**UBE2V2, Ubiquitin-conjugating enzyme E2 variant 2 in Bos taurus**

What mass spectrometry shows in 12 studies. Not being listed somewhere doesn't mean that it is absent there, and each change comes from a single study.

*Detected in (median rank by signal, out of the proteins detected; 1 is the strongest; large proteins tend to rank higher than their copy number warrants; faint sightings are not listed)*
- vitreous humor; no. 220 of 1200 (1 study)
- testis; no. 800 of 4400 (1 study)
- arcuate nucleus; no. 880 of 4300 (1 study)
- kidney; no. 1200 of 5200 (1 study)
- longissimus thoracis muscle; no. 400 of 600 (1 study)
- anterior pituitary; no. 1100 of 3800 (1 study)
- cerebral cortex; no. 690 of 1200 (1 study)
- rumen epithelium; no. 1100 of 3000 (1 study)
- corpus luteum; no. 990 of 1700 (1 study)
- MDBK cells; no. 1500 of 3100 (1 study)
- MDBK cells (Bos taurus with Caprine alphaherpesvirus 1); no. 1500 of 3100 (1 study)

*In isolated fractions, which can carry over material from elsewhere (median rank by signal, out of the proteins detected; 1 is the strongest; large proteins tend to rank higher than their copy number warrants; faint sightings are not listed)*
- vitreous humor, extracellular vesicles; no. 99 of 970 (1 study)
- lens cortex, insoluble fraction; no. 350 of 1200 (1 study)

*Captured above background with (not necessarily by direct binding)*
- anti-alpha4s pull-down vs OX8 control antibody pull-down — immunoprecipitates from bovine testis — 8.6-fold (n=4)

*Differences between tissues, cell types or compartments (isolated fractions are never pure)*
- outer cortex region 1 vs outer cortex region 2 — insoluble fraction of lens cortex fiber cells from bovine lenses — 1.7-fold lower (n=4)
- outer cortex region 2 vs inner cortex — insoluble fraction of lens cortex fiber cells from bovine lenses — 1.7-fold lower (n=4)